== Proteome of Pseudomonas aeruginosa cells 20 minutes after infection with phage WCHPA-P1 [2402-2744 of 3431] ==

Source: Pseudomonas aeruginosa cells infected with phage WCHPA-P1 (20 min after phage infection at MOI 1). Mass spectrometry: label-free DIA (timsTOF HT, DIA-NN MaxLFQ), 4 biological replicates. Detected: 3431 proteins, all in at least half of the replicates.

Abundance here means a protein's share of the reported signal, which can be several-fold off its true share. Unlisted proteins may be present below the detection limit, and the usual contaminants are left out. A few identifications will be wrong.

  PA3606 (tRNA-uridine aminocarboxypropyltransferase) — 25 ppm
  PA2431 (FUSC family protein) — 25 ppm
  PA4792 (GP-PDE domain-containing protein) — 25 ppm
  PA3741 (HotDog ACOT-type domain-containing protein) — 25 ppm
  PA0950 (Arsenate reductase) — 25 ppm
  xcpP (Type II secretion system protein N) — 25 ppm
  PA3250 (ABC transporter substrate-binding protein) — 25 ppm
  PA0657 (Uncharacterized AAA domain-containing protein ycf46) — 25 ppm
  PA0625 (Phage tail tape measure protein) — 25 ppm
  PA1745 (Lipoprotein) — 24 ppm
  PA4065 (ABC transporter permease) — 24 ppm
  PA3352 (Flagellar protein FlgN) — 24 ppm
  PA2539 (Tyrosine specific protein phosphatases domain-containing protein) — 24 ppm
  PA1290 (Probable transcriptional regulator) — 24 ppm
  mtr (Aromatic amino acid permease) — 24 ppm
  mexD (Efflux pump membrane transporter) — 24 ppm
  PA2281 (Probable transcriptional regulator) — 24 ppm
  PA5155 (Arginine ABC transporter permease protein ArtM) — 24 ppm
  PA4620 (2Fe-2S ferredoxin-type domain-containing protein) — 24 ppm
  PA1205 (Putative quercetin 2,3-dioxygenase PA1205) — 24 ppm
  radA (DNA repair protein RadA) — 24 ppm
  PA0334 (Probable major facilitator superfamily (MFS) transporter) — 24 ppm
  PA3016 (Transmembrane protein) — 24 ppm
  cysQ (3'(2'),5'-bisphosphate nucleotidase CysQ) — 24 ppm
  PA0072 (Uncharacterized protein) — 24 ppm
  PA1280 (Histidine phosphatase family protein) — 24 ppm
  PA4928 (UPF0313 protein PA4928) — 24 ppm
  PA3094 (Probable transcriptional regulator) — 24 ppm
  kptA (Probable RNA 2'-phosphotransferase) — 24 ppm
  PA3676 (Probable Resistance-Nodulation-Cell Division (RND) efflux transporter) — 24 ppm
  piuA (Probable TonB-dependent siderophore receptor PiuA) — 24 ppm
  PA0419 (Ribosomal RNA small subunit methyltransferase E) — 24 ppm
  PA2402 (Probable non-ribosomal peptide synthetase) — 24 ppm
  PA0328 (Autotransporter domain-containing protein) — 24 ppm
  PA5187 (Probable acyl-CoA dehydrogenase) — 24 ppm
  PA1884 (Probable transcriptional regulator) — 24 ppm
  cheZ (Protein phosphatase CheZ) — 24 ppm
  PA4145 (Probable transcriptional regulator) — 24 ppm
  PA4851 (Zinc finger/thioredoxin putative domain-containing protein) — 24 ppm
  pvdR (Pyoverdine export membrane fusion protein PvdR) — 24 ppm
  fptA (Fe(3+)-pyochelin receptor) — 24 ppm
  bauR (HTH-type transcriptional activator BauR) — 24 ppm
  glcC (Transcriptional regulator GlcC) — 24 ppm
  PA3776 (Probable transcriptional regulator) — 24 ppm
  PA3986 (Zinc ribbon domain-containing protein) — 24 ppm
  tpm (Thiopurine S-methyltransferase) — 24 ppm
  PA0989 (Secreted protein) — 24 ppm
  PA1547 (Urease accessory protein UreH-like transmembrane domain-containing protein) — 24 ppm
  PA2959 (Uncharacterized protein) — 24 ppm
  PA0848 (Probable alkyl hydroperoxide reductase) — 24 ppm
  PA1012 (Metallo-beta-lactamase domain-containing protein) — 23 ppm
  PA3454 (Probable acyl-CoA thiolase) — 23 ppm
  PA1222 (Membrane-bound lytic murein transglycosylase A) — 23 ppm
  PA2005 (Probable transcriptional regulator) — 23 ppm
  nuoE (NADH-quinone oxidoreductase subunit E) — 23 ppm
  PA2114 (Probable major facilitator superfamily (MFS) transporter) — 23 ppm
  opdP (Glycine-glutamate dipeptide porin OpdP) — 23 ppm
  PA1631 (Probable acyl-CoA dehydrogenase) — 23 ppm
  PA5153 (Amino acid (Lysine/arginine/ornithine/histidine/octopine) ABC transporter periplasmic binding protein) — 23 ppm
  ribC (Riboflavin synthase) — 23 ppm
  PA0454 (Uncharacterized protein) — 23 ppm
  PA2592 (Putrescine/agmatine-binding protein) — 23 ppm
  PA2778 (Peptidase C39-like domain-containing protein) — 23 ppm
  xdhB (Xanthine dehydrogenase) — 23 ppm
  PA3628 (S-formylglutathione hydrolase) — 23 ppm
  PA3453 (UPF0502 protein PA3453) — 23 ppm
  PA2547 (Probable transcriptional regulator) — 23 ppm
  PA2872 (CHAD domain-containing protein) — 23 ppm
  PA5340 (Lipoprotein) — 23 ppm
  PA1570 (Probable transcriptional regulator) — 23 ppm
  PA0851 (Tryptophan synthase beta chain-like PALP domain-containing protein) — 23 ppm
  PA0664 (Polymer-forming cytoskeletal protein) — 23 ppm
  flhF (Flagellar biosynthesis protein FlhF) — 23 ppm
  PA1995 (MmcQ/YjbR family DNA-binding protein) — 23 ppm
  PA3330 (Probable short chain dehydrogenase) — 23 ppm
  PA2716 (Probable FMN oxidoreductase) — 23 ppm
  PA5048 (Probable nuclease) — 23 ppm
  PA2682 (carboxymethylenebutenolidase) — 23 ppm
  recN (DNA repair protein RecN) — 23 ppm
  PA3338 (SelT/SelW/SelH family protein) — 23 ppm
  PA5126 (Uncharacterized protein) — 23 ppm
  PA1113 (Probable ATP-binding/permease fusion ABC transporter) — 23 ppm
  PA1860 (Class I SAM-dependent methyltransferase) — 23 ppm
  PA5228 (5-formyltetrahydrofolate cyclo-ligase) — 23 ppm
  PA4915 (Probable chemotaxis transducer) — 23 ppm
  PA0640 (Probable bacteriophage protein) — 23 ppm
  PA5082 (Probable binding protein component of ABC transporter) — 23 ppm
  mtnC (Enolase-phosphatase E1) — 23 ppm
  PA3969 (Metallo-beta-lactamase domain-containing protein) — 23 ppm
  PA0617 (Probable bacteriophage protein) — 23 ppm
  hisH1 (Imidazole glycerol phosphate synthase subunit HisH 1) — 23 ppm
  hutI (Imidazolonepropionase) — 23 ppm
  tssB1 (Type VI secretion system sheath protein TssB1) — 23 ppm
  dapE (Succinyl-diaminopimelate desuccinylase) — 23 ppm
  osmC (Osmotically inducible protein OsmC) — 22 ppm
  PA3087 (Calcineurin-like phosphoesterase domain-containing protein) — 22 ppm
  PA3424 (FAD dependent oxidoreductase domain-containing protein) — 22 ppm
  PA3921 (Probable transcriptional regulator) — 22 ppm
  PA2591 (Probable transcriptional regulator) — 22 ppm
  PA1625 (AI-2E family transporter) — 22 ppm
  PA2860 (Class I SAM-dependent methyltransferase) — 22 ppm
  PA1225 (Probable NAD(P)H dehydrogenase) — 22 ppm
  aroQ (Monofunctional chorismate mutase) — 22 ppm
  earP (Protein-arginine rhamnosyltransferase) — 22 ppm
  gbuR (GbuR) — 22 ppm
  PA4108 (Cyclic di-GMP phosphodiesterase PA4108) — 22 ppm
  PA2271 (Acetyltransferase PA2271) — 22 ppm
  PA1894 (Fe2OG dioxygenase domain-containing protein) — 22 ppm
  PA0121 (HTH gntR-type domain-containing protein) — 22 ppm
  PA1853 (Probable transcriptional regulator) — 22 ppm
  PA5520 (Tetratricopeptide repeat protein) — 22 ppm
  PA1251 (Probable chemotaxis transducer) — 22 ppm
  PA2633 (Uncharacterized protein) — 22 ppm
  PA1269 (Probable transcriptional regulator) — 22 ppm
  phoR (Phosphate regulon sensor protein PhoR) — 22 ppm
  PA0178 (Chemotaxis protein CheA) — 22 ppm
  PA3204 (Probable two-component response regulator) — 22 ppm
  thiD (hydroxymethylpyrimidine kinase) — 22 ppm
  PA1488 (FAD/NAD(P)-binding domain-containing protein) — 22 ppm
  PA0233 (Probable transcriptional regulator) — 22 ppm
  rimK (Probable alpha-L-glutamate ligase) — 22 ppm
  dsbB2 (Disulfide bond formation protein B 2) — 22 ppm
  PA2462 (Filamentous haemagglutinin FhaB/tRNA nuclease CdiA-like TPS domain-containing protein) — 22 ppm
  PA3233 (Cyclic nucleotide-binding/CBS domain-containing protein) — 22 ppm
  PA0799 (Probable helicase) — 22 ppm
  PA2480 (histidine kinase) — 22 ppm
  PA3756 (L,D-TPase catalytic domain-containing protein) — 22 ppm
  PA3892 (Membrane fusion protein biotin-lipoyl like domain-containing protein) — 22 ppm
  PA5397 (4-vinyl reductase 4VR domain-containing protein) — 22 ppm
  PA1040 (Class I SAM-dependent methyltransferase) — 22 ppm
  PA0333 (NAD-dependent epimerase/dehydratase domain-containing protein) — 22 ppm
  nudC (NAD-capped RNA hydrolase NudC) — 22 ppm
  PA0756 (Probable two-component response regulator) — 22 ppm
  PA1335 (Probable two-component response regulator) — 22 ppm
  popB (Translocator protein PopB) — 22 ppm
  nadD (Probable nicotinate-nucleotide adenylyltransferase) — 22 ppm
  PA3450 (Probable antioxidant protein) — 22 ppm
  folA (Dihydrofolate reductase) — 22 ppm
  PA2103 (Probable molybdopterin biosynthesis protein MoeB) — 22 ppm
  PA5542 (Beta-lactamase-related domain-containing protein) — 22 ppm
  PA4871 (Transmembrane protein) — 21 ppm
  PA0387 (dITP/XTP pyrophosphatase) — 21 ppm
  PA5138 (Solute-binding protein family 3/N-terminal domain-containing protein) — 21 ppm
  PA1628 (Probable 3-hydroxyacyl-CoA dehydrogenase) — 21 ppm
  eutB (Ethanolamine ammonia-lyase large subunit) — 21 ppm
  PA3679 (Cytochrome P450) — 21 ppm
  PA0418 (Uncharacterized protein) — 21 ppm
  PA1424 (tRNA-uridine aminocarboxypropyltransferase) — 21 ppm
  PA2458 (RHS repeat protein) — 21 ppm
  mmsA (Methylmalonate-semialdehyde dehydrogenase [acylating]) — 21 ppm
  PA0801 (PepSY domain-containing protein) — 21 ppm
  PA2069 (Probable carbamoyl transferase) — 21 ppm
  PA1837 (DUF934 domain-containing protein) — 21 ppm
  PA5220 (Uncharacterized protein) — 21 ppm
  PA3133 (Probable transcriptional regulator) — 21 ppm
  PA2263 (Probable 2-hydroxyacid dehydrogenase) — 21 ppm
  rlmH (Ribosomal RNA large subunit methyltransferase H) — 21 ppm
  dnaQ (DNA polymerase III subunit epsilon) — 21 ppm
  PA4222 (Probable ATP-binding component of ABC transporter) — 21 ppm
  pvdN (cysteine desulfurase) — 21 ppm
  PA0877 (Probable transcriptional regulator) — 21 ppm
  PA1517 (NodB homology domain-containing protein) — 21 ppm
  PA3785 (Copper chaperone PCu(A)C) — 21 ppm
  PA2630 (JmjC domain-containing protein) — 21 ppm
  ilvA2 (L-threonine dehydratase) — 21 ppm
  PA3761 (N-Acetyl-D-Glucosamine phosphotransferase system transporter) — 21 ppm
  PA4339 (Probable phospholipase) — 21 ppm
  PA1041 (Probable outer membrane protein) — 21 ppm
  PA2076 (Probable transcriptional regulator) — 21 ppm
  PA0731 (Murein L,D-transpeptidase catalytic domain family protein) — 21 ppm
  phuR (Heme/hemoglobin uptake outer membrane receptor PhuR) — 21 ppm
  PA0073 (Probable ATP-binding component of ABC transporter) — 21 ppm
  PA2544 (N-acetyltransferase domain-containing protein) — 21 ppm
  hemD (Uroporphyrinogen-III synthase) — 21 ppm
  str (Streptomycin 3''-phosphotransferase) — 21 ppm
  PA3829 (Xaa-Pro dipeptidyl-peptidase-like domain-containing protein) — 21 ppm
  PA5382 (Probable transcriptional regulator) — 21 ppm
  PA0041 (Probable hemagglutinin) — 20 ppm
  PA2558 (Protein MgtC) — 20 ppm
  PA2801 (Acyl-CoA thioesterase) — 20 ppm
  mtlZ (Fructokinase) — 20 ppm
  PA3340 (Pilus assembly protein FimV) — 20 ppm
  wspR (diguanylate cyclase) — 20 ppm
  PA3328 (Probable FAD-dependent monooxygenase) — 20 ppm
  PA3123 (RidA family protein) — 20 ppm
  estX (EstX) — 20 ppm
  PA2993 (FAD:protein FMN transferase) — 20 ppm
  PA3618 (Nicotinamide-nucleotide amidohydrolase PncC) — 20 ppm
  PA4165 (Probable transcriptional regulator) — 20 ppm
  PA1158 (histidine kinase) — 20 ppm
  rpoZ (DNA-directed RNA polymerase subunit omega) — 20 ppm
  PA0847 (Diguanylate cyclase) — 20 ppm
  PA3440 (SMc04008-like domain-containing protein) — 20 ppm
  PA0065 (5'-nucleotidase) — 20 ppm
  ohr (Organic hydroperoxide resistance protein) — 20 ppm
  PA3306 (Fe2OG dioxygenase domain-containing protein) — 20 ppm
  panB1 (3-methyl-2-oxobutanoate hydroxymethyltransferase 1) — 20 ppm
  ppgL (Periplasmic gluconolactonase, PpgL) — 20 ppm
  PA4739 (BON domain-containing protein) — 20 ppm
  PA1037 (Glycine transporter domain-containing protein) — 20 ppm
  PA3565 (Probable transcriptional regulator) — 20 ppm
  PA0986 (Transposase) — 20 ppm
  PA0860 (Probable ATP-binding/permease fusion ABC transporter) — 20 ppm
  amiC (Aliphatic amidase expression-regulating protein) — 20 ppm
  plsY (Glycerol-3-phosphate acyltransferase) — 20 ppm
  PA4508 (Probable transcriptional regulator) — 20 ppm
  PA4405 (DUF721 domain-containing protein) — 20 ppm
  PA0478 (Probable N-acetyltransferase) — 20 ppm
  PA1285 (Probable transcriptional regulator) — 20 ppm
  cifR (CifR) — 19 ppm
  PA3400 (ABC-2 type transporter transmembrane domain-containing protein) — 19 ppm
  PA3859 (Carboxylesterase) — 19 ppm
  PA3070 (MoxR family ATPase) — 19 ppm
  PA5188 (Probable 3-hydroxyacyl-CoA dehydrogenase) — 19 ppm
  PA0942 (Probable transcriptional regulator) — 19 ppm
  PA4346 (Amidase) — 19 ppm
  algQ (Transcriptional regulatory protein AlgQ) — 19 ppm
  PA4608 (Cyclic diguanosine monophosphate-binding protein PA4608) — 19 ppm
  PA3461 (Osmoprotectant NAGGN system M42 family peptidase) — 19 ppm
  PA2942 (Probable magnesium chelatase) — 19 ppm
  PA0562 (Probable hydrolase) — 19 ppm
  PA3200 (Polymerase/histidinol phosphatase N-terminal domain-containing protein) — 19 ppm
  PA2049 (Alkaline phosphatase family protein) — 19 ppm
  chpC (Probable chemotaxis protein) — 19 ppm
  PA0148 (Adenine deaminase) — 19 ppm
  PA2299 (Probable transcriptional regulator) — 19 ppm
  PA0123 (Probable transcriptional regulator) — 19 ppm
  PA5149 (Oxidoreductase) — 19 ppm
  PA0315 (DUF4399 domain-containing protein) — 19 ppm
  PA2557 (Probable AMP-binding enzyme) — 19 ppm
  hpcC (5-carboxy-2-hydroxymuconate semialdehyde dehydrogenase) — 19 ppm
  287.24866.peg.67 — 19 ppm
  PA1022 (Probable acyl-CoA dehydrogenase) — 19 ppm
  PA3106 (Uncharacterized oxidoreductase PA3106) — 19 ppm
  PA3027 (Probable transcriptional regulator) — 19 ppm
  recO (DNA repair protein RecO) — 19 ppm
  rimJ ([Ribosomal protein uS5]-alanine N-acetyltransferase) — 19 ppm
  nuoK (NADH-quinone oxidoreductase subunit K) — 19 ppm
  PA5525 (Probable transcriptional regulator) — 19 ppm
  purE (N5-carboxyaminoimidazole ribonucleotide mutase) — 18 ppm
  PA1264 (Probable transcriptional regulator) — 18 ppm
  PA4048 (TIGR02281 family clan AA aspartic protease) — 18 ppm
  PA0015 (TPR repeat-containing protein PA0015) — 18 ppm
  PA4853 (Putative Fis-like DNA-binding protein) — 18 ppm
  speH (S-adenosylmethionine decarboxylase proenzyme) — 18 ppm
  gtrS (Sensor histidine kinase GtrS) — 18 ppm
  poxB (Pyruvate dehydrogenase (Cytochrome)) — 18 ppm
  PA2927 (Alpha/beta hydrolase) — 18 ppm
  recR (Recombination protein RecR) — 18 ppm
  wzt (ABC subunit of A-band LPS efflux transporter) — 18 ppm
  PA5094 (Quaternary amine transport ATP-binding protein) — 18 ppm
  PA4401 (Probable glutathione S-transferase) — 18 ppm
  PA5305 (DUF1318 domain-containing protein) — 18 ppm
  PA0491 (Probable transcriptional regulator) — 18 ppm
  PA1866 (Helicase ATP-binding domain-containing protein) — 18 ppm
  PA1889 (Lipoprotein) — 18 ppm
  PA2610 (GST C-terminal domain-containing protein) — 18 ppm
  PA0477 (Probable transcriptional regulator) — 18 ppm
  pilI (Protein PilI) — 18 ppm
  fha1 (Fha1) — 18 ppm
  PA0522 (Uncharacterized protein PA0522) — 18 ppm
  ruvC (Crossover junction endodeoxyribonuclease RuvC) — 18 ppm
  codB (Cytosine permease) — 18 ppm
  PA1680 (Serine aminopeptidase S33 domain-containing protein) — 18 ppm
  PA1487 (ATP:glycerol 3-phosphotransferase) — 18 ppm
  PA3281 (DoxX family protein) — 18 ppm
  PA2198 (ABM domain-containing protein) — 18 ppm
  PA3067 (Probable transcriptional regulator) — 18 ppm
  PA2538 (Transmembrane protein) — 18 ppm
  tse1 (Peptidoglycan amidase Tse1) — 18 ppm
  PA4624 (POTRA domain-containing protein) — 18 ppm
  PA2276 (Probable transcriptional regulator) — 18 ppm
  PA0124 (Type II toxin-antitoxin system RelE/ParE family toxin) — 18 ppm
  PA2393 (Probable dipeptidase) — 18 ppm
  purU2 (Formyltetrahydrofolate deformylase) — 18 ppm
  PA5114 (DUF2339 domain-containing protein) — 18 ppm
  PA3430 (Putative aldolase class 2 protein PA3430) — 18 ppm
  PA2699 (Amidohydrolase 3 domain-containing protein) — 18 ppm
  PA2203 (Probable amino acid permease) — 18 ppm
  PA3025 (Probable FAD-dependent glycerol-3-phosphate dehydrogenase) — 18 ppm
  sseA (Probable 3-mercaptopyruvate sulfurtransferase) — 18 ppm
  PA3321 (Probable transcriptional regulator) — 18 ppm
  PA0708 (Probable transcriptional regulator) — 18 ppm
  PA5281 (Probable hydrolase) — 18 ppm
  fan1 (Fanconi-associated nuclease 1 homolog) — 17 ppm
  pqsD (Anthraniloyl-CoA anthraniloyltransferase) — 17 ppm
  PA1066 (Probable short-chain dehydrogenase) — 17 ppm, detected in 3 of 4
  ndvB (Beta-monoglucosyldiacylglycerol synthase) — 17 ppm
  PA5135 (Divergent polysaccharide deacetylase family protein) — 17 ppm
  PA0386 (Heme chaperone HemW) — 17 ppm
  sotB (Probable sugar efflux transporter) — 17 ppm
  PA3727 (phospholipase D) — 17 ppm
  PA2436 (Secreted protein) — 17 ppm
  PA0921 (Transmembrane protein) — 17 ppm
  mmsR (MmsAB operon regulatory protein) — 17 ppm
  PA4591 (RND efflux pump membrane fusion protein barrel-sandwich domain-containing protein) — 17 ppm
  PA0165 (Nucleoside-binding outer membrane protein) — 17 ppm
  PA4016 (Peptidase C13) — 17 ppm
  PA4713 (DUF4345 domain-containing protein) — 17 ppm
  piuC (PKHD-type hydroxylase PiuC) — 17 ppm
  PA3315 (Probable permease of ABC transporter) — 17 ppm
  pvdL (PvdL) — 17 ppm
  cyaA (Adenylate cyclase) — 17 ppm
  PA3241 (PNPLA domain-containing protein) — 17 ppm
  PA1331 (CBS domain-containing protein) — 17 ppm
  PA4435 (Probable acyl-CoA dehydrogenase) — 17 ppm
  wbpZ (D-rhamnosyltransferase WbpZ) — 17 ppm
  PA4112 (histidine kinase) — 17 ppm
  pilG (Protein PilG) — 17 ppm
  PA5472 (Amino acid abc transporter substrate-binding paat family protein) — 17 ppm
  PA0268 (Probable transcriptional regulator) — 17 ppm
  PA0057 (Metallo-beta-lactamase domain-containing protein) — 17 ppm
  PA3894 (Probable outer membrane protein) — 17 ppm
  lipB (Octanoyltransferase) — 17 ppm
  PA3017 (Universal stress protein) — 17 ppm
  PA5498 (High-affinity zinc uptake system protein ZnuA) — 17 ppm
  PA4582 (Band 7 domain-containing protein) — 17 ppm
  ohrR (OhrR) — 17 ppm
  mupP (N-acetylmuramic acid 6-phosphate phosphatase) — 17 ppm
  PA0279 (Probable transcriptional regulator) — 17 ppm
  rpe (Ribulose-phosphate 3-epimerase) — 17 ppm
  xcpX (Type II secretion system protein K) — 17 ppm
  PA0530 (Probable class III pyridoxal phosphate-dependent aminotransferase) — 17 ppm
  lpd3 (Dihydrolipoyl dehydrogenase 3) — 17 ppm
  PA4349 (Acyl-CoA dehydrogenase) — 17 ppm
  rhdA (Thiosulfate sulfurtransferase) — 17 ppm
  PA3208 (Putative NAD(P)H nitroreductase) — 17 ppm
  tag (DNA-3-methyladenine glycosidase I) — 17 ppm
  rnfA (Ion-translocating oxidoreductase complex subunit A) — 17 ppm
  PA0150 (Probable transmembrane sensor) — 17 ppm
  PA3782 (Probable transcriptional regulator) — 17 ppm
  PA5145 (FAD dependent oxidoreductase domain-containing protein) — 17 ppm
  tpbB (Diguanylate cyclase TpbB) — 17 ppm
  PA4607 (DUF3015 domain-containing protein) — 17 ppm
  PA2594 (Solute-binding protein family 3/N-terminal domain-containing protein) — 16 ppm
  PA5529 (Probable sodium/proton antiporter) — 16 ppm
  PA2111 (Carboxyltransferase domain-containing protein) — 16 ppm
  ptpA (protein-tyrosine-phosphatase) — 16 ppm
  lolD (Lipoprotein-releasing system ATP-binding protein LolD) — 16 ppm
  PA2681 (Probable transcriptional regulator) — 16 ppm
  PA1613 (TonB-dependent receptor) — 16 ppm
  ubiC (Probable chorismate pyruvate-lyase) — 16 ppm
  PA0151 (Probable TonB-dependent receptor) — 16 ppm